== PMU1 (Probable phosphoglycerate mutase PMU1), Saccharomyces cerevisiae ==

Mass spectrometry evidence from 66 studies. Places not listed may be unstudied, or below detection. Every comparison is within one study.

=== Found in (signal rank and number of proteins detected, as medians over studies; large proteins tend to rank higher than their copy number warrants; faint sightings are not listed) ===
• cultured cells  no. 1300 of 3300 (61 studies, middle half 1000 to 1700)

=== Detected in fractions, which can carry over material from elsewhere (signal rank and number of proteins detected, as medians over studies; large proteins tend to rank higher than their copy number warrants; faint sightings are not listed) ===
• cultured cells, soluble fraction  no. 680 of 2700 (1 study)

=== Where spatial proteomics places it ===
• cytosol  yeast cells

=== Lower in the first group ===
• 42 °C for 30 min vs 25 °C, in soluble fraction of Saccharomyces cerevisiae cultures: 7.6-fold (n=6)
• 42 °C for 30 min then recovery at 25 °C vs 25 °C, in soluble fraction of Saccharomyces cerevisiae cultures: 1.7-fold (n=3)
• 46 °C for 30 min vs 25 °C, in soluble fraction of Saccharomyces cerevisiae cultures: quantified only in 25 °C (n=3)
• nitrogen limitation (C/N 30) vs carbon limitation, in Saccharomyces cerevisiae chemostat cultures at dilution rate 0.2 per hour: 1.4-fold (n=2)
• nitrogen limitation (C/N 50) vs carbon limitation, in Saccharomyces cerevisiae chemostat cultures at dilution rate 0.2 per hour: 1.9-fold (n=2)
• nitrogen limitation (C/N 115) vs carbon limitation, in Saccharomyces cerevisiae chemostat cultures at dilution rate 0.2 per hour: 1.8-fold (n=2)
• 42 °C for 60 min vs 25 °C, wild type, in Saccharomyces cerevisiae cells: quantified only in WT soluble 25C (n=3)
• Hsf1 depletion with Msn2/Msn4 deletion vs wild type, at 37 °C for 60 min, in Saccharomyces cerevisiae cells: 12-fold (n=2)
• ethanol vs glucose as carbon source, wild type, in Saccharomyces cerevisiae cells: 2.3-fold (n=4)
• oleate vs glucose as carbon source, in whole cells of Saccharomyces cerevisiae strain BY4741: 1.5-fold (n=4)

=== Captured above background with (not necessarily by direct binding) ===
• His-Hsc82 pull-down vs untagged strain pull-down, in cobalt-affinity pull-downs from UV-irradiated Saccharomyces cerevisiae W303 cells: 2.6-fold (n=3)
• Pex3-TurboID pull-down vs control without TurboID, both with 100 µM biotin for 3 h, in streptavidin pull-downs from Saccharomyces cerevisiae cells overexpressing Pex3 under the TEF1 promoter, grown in YPAD with biotin: quantified only in Pex3-TurboID (n=3)
• Tpk1-TurboID pull-down vs wild type without TurboID, in streptavidin pull-downs from Saccharomyces cerevisiae cells: 5.2-fold (n=2)
• Tpk2-TurboID pull-down vs wild type without TurboID, in streptavidin pull-downs from Saccharomyces cerevisiae cells: 7-fold (n=2)

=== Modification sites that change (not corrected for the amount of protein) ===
• S111 phosphorylation (P36069): 8 days of starvation vs exponential growth, both untreated, in Saccharomyces cerevisiae cells grown in SD medium: quantified only in day 8 untreated (n=3)